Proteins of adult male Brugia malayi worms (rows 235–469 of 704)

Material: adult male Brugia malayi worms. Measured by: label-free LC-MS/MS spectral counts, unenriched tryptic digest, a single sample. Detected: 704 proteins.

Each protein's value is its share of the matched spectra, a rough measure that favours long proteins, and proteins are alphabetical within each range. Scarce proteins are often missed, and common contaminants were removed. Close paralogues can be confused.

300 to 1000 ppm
{"symbol": "A0A0J9XL62", "protein": "BMA-UNC-44, isoform a"}
{"symbol": "A0A1I9G0Q5", "protein": "Bm2159, isoform f"}
{"symbol": "Bm10358", "protein": "Bm10358"}
{"symbol": "Bm10670", "protein": "Strictosidine synthase family protein"}
{"symbol": "Bm11058", "protein": "Bm11058"}
{"symbol": "Bm12331", "protein": "Phospholysine phosphohistidine inorganic pyrophosphate phosphatase"}
{"symbol": "Bm12956", "protein": "Bm12956"}
{"symbol": "Bm12983", "protein": "Bm12983"}
{"symbol": "Bm13674", "protein": "Proteasome subunit alpha type-6"}
{"symbol": "Bm137", "protein": "Uncharacterized protein"}
{"symbol": "Bm13877", "protein": "DNA sliding clamp PCNA"}
{"symbol": "Bm13903", "protein": "Bm13903"}
{"symbol": "Bm13963", "protein": "UTP--glucose-1-phosphate uridylyltransferase"}
{"symbol": "Bm1715", "protein": "Bm1715"}
{"symbol": "Bm17155", "protein": "Bm2468"}
{"symbol": "Bm1716", "protein": "S-methyl-5'-thioadenosine phosphorylase"}
{"symbol": "Bm17565", "protein": "Acyl-CoA thioesterase 2 C-terminal domain-containing protein"}
{"symbol": "Bm1804", "protein": "D-lactate dehydratase"}
{"symbol": "Bm18203", "protein": "Ribokinase"}
{"symbol": "Bm1_01905", "protein": "CAP protein"}
{"symbol": "Bm1_05685", "protein": "Uncharacterized protein"}
{"symbol": "Bm1_07370", "protein": "Heat shock factor binding protein 1, putative"}
{"symbol": "Bm1_09125", "protein": "Uncharacterized protein"}
{"symbol": "Bm1_14400", "protein": "Bm6307"}
{"symbol": "Bm1_18850", "protein": "Bm2551"}
{"symbol": "Bm1_22985", "protein": "T-complex protein 1 subunit eta"}
{"symbol": "Bm1_31550", "protein": "protein-disulfide reductase"}
{"symbol": "Bm1_36960", "protein": "Bm5388, isoform a"}
{"symbol": "Bm1_42885", "protein": "Bm3738"}
{"symbol": "Bm1_44725", "protein": "GTP-binding nuclear protein Ran"}
{"symbol": "Bm1_45095", "protein": "Bm10847, isoform a"}
{"symbol": "Bm1_46770", "protein": "Uncharacterized protein"}
{"symbol": "Bm1_52985", "protein": "Uncharacterized protein"}
{"symbol": "Bm2004", "protein": "Bm2004"}
{"symbol": "Bm220", "protein": "Bm220"}
{"symbol": "Bm2237", "protein": "NADH dehydrogenase [ubiquinone] 1 beta subcomplex subunit 9"}
{"symbol": "Bm2467", "protein": "Trifunctional enzyme subunit alpha, mitochondrial"}
{"symbol": "Bm2502", "protein": "4-hydroxyphenylpyruvate dioxygenase"}
{"symbol": "Bm2798", "protein": "Bm2798"}
{"symbol": "Bm2837", "protein": "Uncharacterized protein"}
{"symbol": "Bm2874", "protein": "Histone H2B"}
{"symbol": "Bm2916", "protein": "Galectin"}
{"symbol": "Bm2964", "protein": "Bm2964"}
{"symbol": "Bm3063", "protein": "Bm3063"}
{"symbol": "Bm3157", "protein": "Sulfide:quinone oxidoreductase, mitochondrial"}
{"symbol": "Bm340", "protein": "Bm340"}
{"symbol": "Bm3528", "protein": "Bm3528"}
{"symbol": "Bm356", "protein": "Bm356"}
{"symbol": "Bm357", "protein": "Bm357"}
{"symbol": "Bm3649", "protein": "24 kDa secreted protein, putative"}
{"symbol": "Bm3826", "protein": "Profilin"}
{"symbol": "Bm3965", "protein": "UMP-CMP kinase"}
{"symbol": "Bm4040", "protein": "Bm4040"}
{"symbol": "Bm4103", "protein": "Bm4103"}
{"symbol": "Bm4125", "protein": "Cytochrome b-c1 complex subunit 8"}
{"symbol": "Bm4279", "protein": "Nuclear migration protein nudC"}
{"symbol": "Bm4411", "protein": "Bm4411"}
{"symbol": "Bm4536", "protein": "Bm4536"}
{"symbol": "Bm4580", "protein": "ribonuclease H"}
{"symbol": "Bm4587", "protein": "NADH dehydrogenase [ubiquinone] 1 beta subcomplex subunit 10"}
{"symbol": "Bm4659", "protein": "Ubiquitin carboxyl-terminal hydrolase 7"}
{"symbol": "Bm4678", "protein": "Hexokinase"}
{"symbol": "Bm4910", "protein": "Bm4910"}
{"symbol": "Bm496", "protein": "Cytochrome b-c1 complex subunit 7"}
{"symbol": "Bm5034", "protein": "Actin-related protein 2/3 complex subunit 5"}
{"symbol": "Bm5196", "protein": "Elongation factor 1-alpha"}
{"symbol": "Bm5237", "protein": "Glutathione peroxidase"}
{"symbol": "Bm5748", "protein": "Bm5748"}
{"symbol": "Bm5853", "protein": "Bm5853"}
{"symbol": "Bm5992", "protein": "Hypoxia up-regulated protein 1"}
{"symbol": "Bm6299", "protein": "hydroxyacylglutathione hydrolase"}
{"symbol": "Bm6322", "protein": "Phosphoglycerate mutase family protein"}
{"symbol": "Bm636", "protein": "Actin-depolymerizing factor 1, putative"}
{"symbol": "Bm6539", "protein": "Bm6539"}
{"symbol": "Bm6591", "protein": "Bm6045, isoform b"}
{"symbol": "Bm667", "protein": "Bm667, isoform a"}
{"symbol": "Bm6822", "protein": "Endoplasmic reticulum transmembrane protein"}
{"symbol": "Bm6903", "protein": "BMA-TAG-273, isoform z"}
{"symbol": "Bm6937", "protein": "Bm6937"}
{"symbol": "Bm7246", "protein": "BMA-LEV-11, isoform f"}
{"symbol": "Bm7261", "protein": "Polyadenylate-binding protein"}
{"symbol": "Bm7614", "protein": "Uncharacterized protein"}
{"symbol": "Bm7619", "protein": "Bm7619"}
{"symbol": "Bm7665", "protein": "Glucosidase 2 subunit beta"}
{"symbol": "Bm7873", "protein": "Glycogen [starch] synthase"}
{"symbol": "Bm8151", "protein": "Bm8151"}
{"symbol": "Bm8593", "protein": "Bm8593"}
{"symbol": "Bm8691", "protein": "Bm8691"}
{"symbol": "Bm8718", "protein": "Bm8718"}
{"symbol": "Bm8873", "protein": "Bm8873, isoform c"}
{"symbol": "Bm8924", "protein": "Bm8924"}
{"symbol": "Bm8928", "protein": "Bm8928"}
{"symbol": "Bm8950", "protein": "Uncharacterized protein"}
{"symbol": "Bm9037", "protein": "Prolyl endopeptidase"}
{"symbol": "Bm9204", "protein": "Bm9204"}
{"symbol": "Bm9218", "protein": "Bm9218"}
{"symbol": "Bm9249", "protein": "Bm9249"}
{"symbol": "Bm9285", "protein": "Bm9285"}
{"symbol": "Bm9329", "protein": "Bm9329"}
{"symbol": "Bm9333", "protein": "Uncharacterized protein"}
{"symbol": "Bm9751", "protein": "Bm9751"}
{"symbol": "Bm9806", "protein": "Peptidyl-prolyl cis-trans isomerase"}
{"symbol": "bma-aagr-4", "protein": "BMA-AAGR-4"}
{"symbol": "bma-aco-2.5", "protein": "Aconitate hydratase, mitochondrial"}
{"symbol": "Bma-acs-19", "protein": "Acetyl-coenzyme A synthetase"}
{"symbol": "Bma-acs-4.1", "protein": "long-chain-fatty-acid--CoA ligase"}
{"symbol": "bma-act-5", "protein": "Actin, putative"}
{"symbol": "bma-ahsa-1", "protein": "Bm1892"}
{"symbol": "Bma-aqp-7", "protein": "BMA-AQP-7"}
{"symbol": "bma-ccg-1", "protein": "BMA-CCG-1, isoform a"}
{"symbol": "Bma-cct-1", "protein": "T-complex protein 1 subunit alpha"}
{"symbol": "Bma-cct-5", "protein": "T-complex protein 1 subunit epsilon"}
{"symbol": "Bma-cdc-37", "protein": "Hsp90 chaperone protein kinase-targeting subunit"}
{"symbol": "Bma-cey-1", "protein": "BMA-CEY-1"}
{"symbol": "Bma-clp-1.2", "protein": "Bm7154, isoform b"}
{"symbol": "Bma-col-182", "protein": "BMA-COL-182, isoform b"}
{"symbol": "Bma-copb-2", "protein": "Beta'-coat protein"}
{"symbol": "bma-copd-1", "protein": "Coatomer subunit delta"}
{"symbol": "bma-cor-1", "protein": "Coronin"}
{"symbol": "bma-cox-5b", "protein": "BMA-CCO-1"}
{"symbol": "Bma-cpn-3", "protein": "Calponin-homology (CH) domain-containing protein"}
{"symbol": "bma-cts-1", "protein": "Citrate synthase"}
{"symbol": "Bma-cyc-2.2", "protein": "BMA-CYC-2.2"}
{"symbol": "Bma-daf-41", "protein": "Hypothetical 19.4 kDa protein ZC395.10 in chromosome III, putative"}
{"symbol": "Bma-dhc-1", "protein": "Dynein heavy chain, cytoplasmic"}
{"symbol": "bma-dld-1", "protein": "Dihydrolipoyl dehydrogenase"}
{"symbol": "bma-dlst-1.2", "protein": "Dihydrolipoyllysine-residue succinyltransferase component of 2-oxoglutarate dehydrogenase complex, mitochondrial"}
{"symbol": "bma-dnj-12", "protein": "BMA-DNJ-12"}
{"symbol": "bma-dpf-4", "protein": "BMA-DPF-4"}
{"symbol": "bma-eef-1b.1.1", "protein": "BMA-EEF-1B.2, isoform a"}
{"symbol": "bma-eef-1g", "protein": "eEF-1B gamma"}
{"symbol": "bma-erfa-3", "protein": "BMA-ERFA-3"}
{"symbol": "Bma-erl-1", "protein": "BMA-ERL-1"}
{"symbol": "bma-ethe-1", "protein": "Persulfide dioxygenase ETHE1, mitochondrial"}
{"symbol": "bma-exc-15", "protein": "Bm9132"}
{"symbol": "bma-fln-2", "protein": "BMA-FLN-2, isoform a"}
{"symbol": "bma-ftt-2.1", "protein": "14-3-3-like protein 2, putative"}
{"symbol": "bma-gana-1", "protein": "Alpha-galactosidase"}
{"symbol": "Bma-gei-15", "protein": "Uncharacterized protein"}
{"symbol": "bma-gmpr-1", "protein": "GMP reductase"}
{"symbol": "bma-gpb-1", "protein": "Guanine nucleotide-binding protein subunit beta-1"}
{"symbol": "Bma-gsy-1", "protein": "Glycogen [starch] synthase"}
{"symbol": "Bma-guk-1", "protein": "guanylate kinase"}
{"symbol": "bma-hel-1", "protein": "RNA helicase"}
{"symbol": "Bma-hip-1", "protein": "TPR_REGION domain-containing protein"}
{"symbol": "bma-icd-2", "protein": "BMA-ICD-2, isoform b"}
{"symbol": "bma-idha-1", "protein": "Isocitrate dehydrogenase"}
{"symbol": "Bma-iftb-1", "protein": "Eukaryotic translation initiation factor 2 subunit 2"}
{"symbol": "bma-ile-1", "protein": "BMA-ILE-1"}
{"symbol": "Bma-immt-1", "protein": "MICOS complex subunit MIC60"}
{"symbol": "bma-isp-1.2", "protein": "Cytochrome b-c1 complex subunit Rieske, mitochondrial"}
{"symbol": "Bma-kin-2", "protein": "cAMP-dependent protein kinase regulatory subunit"}
{"symbol": "bma-kin-3", "protein": "Casein kinase II subunit alpha"}
{"symbol": "Bma-lam-1", "protein": "Laminin related. see also lmb- protein 1, putative"}
{"symbol": "bma-lam-3", "protein": "BMA-LAM-3"}
{"symbol": "Bma-lec-3", "protein": "Galectin"}
{"symbol": "bma-lec-4", "protein": "Galectin"}
{"symbol": "bma-let-23", "protein": "receptor protein-tyrosine kinase"}
{"symbol": "Bma-let-721.1", "protein": "Electron transfer flavoprotein-ubiquinone oxidoreductase"}
{"symbol": "bma-let-92.1", "protein": "Serine/threonine-protein phosphatase"}
{"symbol": "bma-lim-9", "protein": "BMA-LIM-9, isoform a"}
{"symbol": "bma-mai-2", "protein": "ATPase inhibitor, mitochondrial"}
{"symbol": "bma-mec-12", "protein": "Tubulin alpha chain"}
{"symbol": "Bma-mec-7", "protein": "Tubulin beta chain"}
{"symbol": "bma-mecr-1", "protein": "Enoyl-[acyl-carrier-protein] reductase, mitochondrial"}
{"symbol": "bma-mlc-5", "protein": "BMA-MLC-5"}
{"symbol": "bma-mlt-7", "protein": "peroxidase"}
{"symbol": "Bma-mup-4", "protein": "EGF-like domain containing protein"}
{"symbol": "Bma-nap-1", "protein": "BMA-NAP-1"}
{"symbol": "Bma-nars-1.6", "protein": "Asparagine--tRNA ligase, cytoplasmic"}
{"symbol": "bma-nduf-6", "protein": "BMA-NDUF-6"}
{"symbol": "bma-nid-1", "protein": "BMA-NID-1, isoform d"}
{"symbol": "Bma-nlp-16", "protein": "BMA-NLP-16, isoform c"}
{"symbol": "Bma-nmy-1", "protein": "Myosin heavy chain, nonmuscle type 1, putative"}
{"symbol": "bma-nuo-4", "protein": "NADH dehydrogenase [ubiquinone] 1 alpha subcomplex subunit 10, mitochondrial"}
{"symbol": "bma-ogdh-1", "protein": "2-oxoglutarate dehydrogenase, mitochondrial"}
{"symbol": "Bma-oig-2", "protein": "BMA-OIG-2"}
{"symbol": "bma-pam-1", "protein": "Aminopeptidase"}
{"symbol": "bma-pas-3", "protein": "Proteasome subunit alpha type"}
{"symbol": "bma-pas-4", "protein": "Proteasome subunit alpha type"}
{"symbol": "Bma-pat-10", "protein": "BMA-PAT-10, isoform c"}
{"symbol": "Bma-pat-12", "protein": "Uncharacterized protein"}
{"symbol": "bma-pat-4", "protein": "BMA-PAT-4"}
{"symbol": "bma-pcm-1.3", "protein": "Protein-L-isoaspartate O-methyltransferase"}
{"symbol": "bma-phb-1", "protein": "Prohibitin"}
{"symbol": "Bma-pqn-52", "protein": "Uncharacterized protein"}
{"symbol": "Bma-pxl-1", "protein": "BMA-PXL-1, isoform d"}
{"symbol": "bma-rab-11.1", "protein": "BMA-RAB-11.1"}
{"symbol": "bma-rack-1", "protein": "Small ribosomal subunit protein RACK1"}
{"symbol": "bma-rad-23", "protein": "UV excision repair protein RAD23"}
{"symbol": "bma-rho-1.2", "protein": "Bm9534"}
{"symbol": "Bma-ril-1", "protein": "Bm2904"}
{"symbol": "bma-rpl-1", "protein": "Ribosomal protein"}
{"symbol": "bma-rpl-10.2", "protein": "Large ribosomal subunit protein uL16"}
{"symbol": "bma-rpl-12", "protein": "Large ribosomal subunit protein uL11"}
{"symbol": "Bma-rpl-2", "protein": "Large ribosomal subunit protein uL2"}
{"symbol": "bma-rpl-20", "protein": "60S ribosomal protein L18a"}
{"symbol": "bma-rpl-23", "protein": "Large ribosomal subunit protein uL14"}
{"symbol": "bma-rpn-1", "protein": "26S proteasome non-ATPase regulatory subunit 2"}
{"symbol": "Bma-rps-1", "protein": "Small ribosomal subunit protein eS1"}
{"symbol": "bma-rps-14", "protein": "Ribosomal protein S14"}
{"symbol": "Bma-rps-17", "protein": "Small ribosomal subunit protein eS17"}
{"symbol": "bma-rps-3", "protein": "40S ribosomal protein S3"}
{"symbol": "bma-rps-4", "protein": "40S ribosomal protein S4"}
{"symbol": "bma-rpt-1", "protein": "26S proteasome regulatory subunit 7"}
{"symbol": "bma-rpt-2", "protein": "AAA+ ATPase domain-containing protein"}
{"symbol": "Bma-rpt-3", "protein": "26S proteasome subunit P45 family protein"}
{"symbol": "Bma-sar-1", "protein": "small monomeric GTPase"}
{"symbol": "bma-sars-1", "protein": "serine--tRNA ligase"}
{"symbol": "Bma-scav-3", "protein": "CD36 family protein"}
{"symbol": "Bma-sma-1", "protein": "Probable spectrin beta chain, putative"}
{"symbol": "bma-smo-1", "protein": "Small ubiquitin-related modifier"}
{"symbol": "bma-spg-7", "protein": "BMA-SPG-7, isoform d"}
{"symbol": "bma-sqd-1", "protein": "BMA-SQD-1"}
{"symbol": "bma-suca-1", "protein": "Succinate--CoA ligase"}
{"symbol": "bma-tct-1", "protein": "Translationally-controlled tumor protein homolog"}
{"symbol": "bma-tiar-2", "protein": "Bm2287"}
{"symbol": "bma-tppp-1", "protein": "Bm2512"}
{"symbol": "bma-trxr-1", "protein": "thioredoxin-disulfide reductase (NADPH)"}
{"symbol": "Bma-tsn-1", "protein": "Staphylococcal nuclease domain-containing protein 1"}
{"symbol": "bma-ttr-47", "protein": "BMA-TTR-48"}
{"symbol": "bma-ttr-5.3", "protein": "Bm6061"}
{"symbol": "Bma-tufm-1", "protein": "Elongation factor Tu, mitochondrial"}
{"symbol": "Bma-uba-1", "protein": "E1 ubiquitin-activating enzyme"}
{"symbol": "bma-uev-1", "protein": "BMA-UEV-1"}
{"symbol": "bma-unc-112", "protein": "BMA-UNC-112"}
{"symbol": "Bma-unc-116", "protein": "Kinesin-like protein"}
{"symbol": "Bma-unc-97", "protein": "LIM domain-containing protein"}
{"symbol": "Bma-vdac-1", "protein": "Probable voltage-dependent anion-selective channel, putative"}
{"symbol": "bma-vha-10", "protein": "V-type proton ATPase subunit G"}
{"symbol": "bma-vha-15", "protein": "V-type proton ATPase subunit H"}
{"symbol": "bma-vha-8", "protein": "V-type proton ATPase subunit E"}
{"symbol": "cpi-2", "protein": "Cystatin cpi-2"}
{"symbol": "P67877", "protein": "Cuticular glutathione peroxidase"}
{"symbol": "Q01202", "protein": "Paramyosin"}